== Low-temperature-induced 78 kDa protein (RD29A), Arabidopsis thaliana ==

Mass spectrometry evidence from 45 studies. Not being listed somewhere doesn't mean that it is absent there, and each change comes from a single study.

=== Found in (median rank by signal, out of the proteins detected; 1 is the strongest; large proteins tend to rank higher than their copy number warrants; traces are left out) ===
* leaf epidermis	no. 94 of 3700 (1 study)
* leaf epidermis (Arabidopsis thaliana with Fusarium graminearum)	no. 180 of 3600 (1 study)
* leaf trichomes	no. 280 of 940 (1 study)
* leaf	no. 580 of 2500 (15 studies, middle half 210 to 1300)
* cultured cells	no. 1100 of 3500 (1 study)
* whole plant	no. 1900 of 5500 (4 studies, 1200 to 4200)
* shoot	no. 1900 of 4400 (3 studies, 1600 to 3200)
* rosette	no. 1700 of 3100 (4 studies, 550 to 2900)
* seedling	no. 2300 of 5400 (9 studies, middle half 1400 to 2500)

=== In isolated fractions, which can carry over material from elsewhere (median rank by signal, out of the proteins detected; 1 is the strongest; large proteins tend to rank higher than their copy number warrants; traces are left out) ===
* leaf, ammonium sulfate fraction	no. 40 of 1300 (1 study)
* leaf, apoplastic fluid	no. 230 of 1300 (1 study)
* leaf, soluble fraction	no. 380 of 2000 (2 studies, 210 to 560)
* hypocotyl, cytosol	no. 650 of 2900 (1 study)

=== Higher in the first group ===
* combined high light and chilling stress (72 h) vs control conditions, in Col-0 — rosette leaves of Arabidopsis thaliana Col-0 plants — 12× (n=3)
* combined high light and chilling stress (72 h) vs control conditions, in spsa1 mutant — rosette leaves of Arabidopsis thaliana spsa1 mutant plants — 18× (n=3)
* combined high light and chilling stress (72 h) vs control conditions, in pgm1 mutant — rosette leaves of Arabidopsis thaliana pgm1 mutant plants — 10× (n=3)
* cold (5 °C, 7 days) at low light vs 20 °C at standard light, both with dexamethasone — leaves of hydroponically grown Arabidopsis thaliana Col-0 wild-type plants — 2.3×
* cold (5 °C, 7 days) in the dark vs 20 °C at standard light, both with dexamethasone — leaves of hydroponically grown Arabidopsis thaliana Col-0 wild-type plants — 2.7×
* cold (5 °C, 7 days) at low light vs 20 °C at standard light, both with dexamethasone — leaves of hydroponically grown Arabidopsis thaliana plants carrying dexamethasone-inducible HvCKX2 (DEX:CKX) — 3.4×
* cold (5 °C, 7 days) in the dark vs 20 °C at standard light, both with dexamethasone — leaves of hydroponically grown Arabidopsis thaliana plants carrying dexamethasone-inducible HvCKX2 (DEX:CKX) — 3.7×
* cold (5 °C, 7 days) at low light vs 20 °C at standard light, both with dexamethasone — leaves of hydroponically grown Arabidopsis thaliana plants carrying dexamethasone-inducible Agrobacterium ipt (DEX:IPT) — 2.1×
* 300 mM mannitol vs control, 24 h — roots of Arabidopsis thaliana Col-0 seedlings — 2.9× (n=4)
* ctu2 mutant vs wild type — roots of 15-day-old Arabidopsis thaliana seedlings — 1.8× (n=6)
* cold acclimation vs non-acclimated — apoplastic cell wall-associated proteins extracted with CaCl2 from rosettes of Arabidopsis thaliana accession Col-0 — 12× (n=4)
* Cvi-0 vs Col-0, imbibed seeds, polysomal fraction — seeds of Arabidopsis thaliana accession Cvi-0 vs seeds of Arabidopsis thaliana accession Col-0 — 3.1× (n=3)
* var1-1 mutant vs wild type, under cold stress at 12 °C — whole Arabidopsis thaliana plants — 2× (n=3)
* nitrogen starvation vs control with nitrogen — Arabidopsis thaliana Col-0 plants — 4.6× (n=4)
* nitrogen starvation vs control with nitrogen, in atg5 knockout — Arabidopsis thaliana plants — 3.9× (n=4)
* nitrogen starvation vs control with nitrogen, in atg7 knockout — Arabidopsis thaliana plants — 5.1× (n=4)
* nitrogen starvation vs control with nitrogen, in atg8 nine-gene mutant — Arabidopsis thaliana plants — 4× (n=4)

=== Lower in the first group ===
* ciaf1-1 mutant vs wild type Col-0 — leaves of mature rosette of Arabidopsis thaliana — 1.7× (n=2)
* iron deficiency vs control — rosette leaves of hydroponically grown Arabidopsis thaliana Col-0 plants — 2.4× (n=4)
* simultaneous copper and iron deficiency vs control — rosette leaves of hydroponically grown Arabidopsis thaliana Col-0 plants — 1.9× (n=4)
* hypk-1 mutant vs wild type — leaves of Arabidopsis thaliana plants — 2.4× (n=3)
* hypk-3 mutant vs wild type — leaves of Arabidopsis thaliana plants — 2.8× (n=3)
* amiNAA10 knockdown vs wild type — leaves of Arabidopsis thaliana — 8.8× (n=3)
* amiNAA15 knockdown vs wild type — leaves of Arabidopsis thaliana — 2.1× (n=3)
* pNHP1 line vs wild type — leaves of 28-day-old Arabidopsis thaliana plants — 4.3× (n=3)
* pNHP2 line vs wild type — leaves of 28-day-old Arabidopsis thaliana plants — 3.5× (n=3)
* deg158 triple mutant vs wild type, normal light — leaves of 5-week-old Arabidopsis thaliana Col-0 plants — 2.8× (n=4)
* 8 h high light vs normal light — leaves of 5-week-old Arabidopsis thaliana Col-0 plants — 2.2× (n=4)
* carbon starvation vs control with carbon, in atg5 knockout — Arabidopsis thaliana plants — 1.6× (n=4)

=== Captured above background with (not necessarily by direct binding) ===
* TurboID-YFP-REM1.2 vs Col-0 without TurboID, both in 0.5 M sorbitol for 15 min — streptavidin pull-downs of biotinylated proteins from five-day-old Arabidopsis thaliana seedlings — quantified only in REM1.2 sorbitol (n=3)